# LOC100802353 (Amidohydro-rel domain-containing protein) in Glycine max

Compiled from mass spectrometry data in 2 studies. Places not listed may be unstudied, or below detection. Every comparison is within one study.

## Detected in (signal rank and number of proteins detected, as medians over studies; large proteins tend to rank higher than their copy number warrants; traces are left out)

• root	#1800 of 5500 (1 study)
• leaf	#4700 of 7200 (1 study)

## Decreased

• flooding (2 days) vs non-flooded, in wild type, in roots including hypocotyl of 4-day-old soybean seedlings, cultivar Enrei: 1.8-fold (n=3)